tbb-2, Tubulin beta-2 chain, Caenorhabditis elegans

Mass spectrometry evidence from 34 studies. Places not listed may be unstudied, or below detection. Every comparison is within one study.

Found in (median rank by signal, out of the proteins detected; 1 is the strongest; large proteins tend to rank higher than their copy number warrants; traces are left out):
• whole worm — #18 of 1400 (1 study)
• young adult — #43 of 4900 (3 studies, 31 to 590)
• whole body (Caenorhabditis elegans with Salmonella enterica) — #16 of 320 (1 study)
• whole organism — #71 of 3800 (7 studies, 34 to 370)
• whole body — #100 of 4700 (9 studies, middle half 88 to 110)
• L4 larva — #130 of 3800 (2 studies, 22 to 230)
• whole animal — #230 of 4300 (5 studies, 28 to 920)
• germline — #100 of 720 (1 study)
• adult worm — #200 of 2100 (1 study)
• gravid adult — #300 of 3400 (1 study)
• dauer larva — #430 of 3100 (1 study)
• embryo — #340 of 1900 (1 study)
• larva — #480 of 3300 (1 study)
• gonad — #530 of 2500 (1 study)
• intestine — #580 of 2100 (1 study)

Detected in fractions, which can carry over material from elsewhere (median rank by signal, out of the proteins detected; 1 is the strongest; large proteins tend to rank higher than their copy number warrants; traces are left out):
• whole-animal lysate, insoluble fraction — #13 of 2700 (1 study)
• whole-animal lysate, soluble fraction — #17 of 4000 (1 study)
• whole animal, insoluble fraction — #26 of 3900 (1 study)
• whole animal, polysomes — #83 of 2900 (1 study)
• larva, soluble fraction — #56 of 790 (1 study)
• L4 larva, mitochondria — #440 of 5900 (1 study)

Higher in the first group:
• adult day 10 vs adult day 1 [single whole adult Caenorhabditis elegans worms]: 1.7x (n=10)
• adult day 5 vs adult day 1 [single whole adult Caenorhabditis elegans worms]: 1.6x (n=11)

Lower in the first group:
• added Sip1 vs no added chaperone [soluble fraction of lysate from non-synchronized hsp-17 deletion Caenorhabditis elegans heated at 37 °C]: 1.8x (n=4)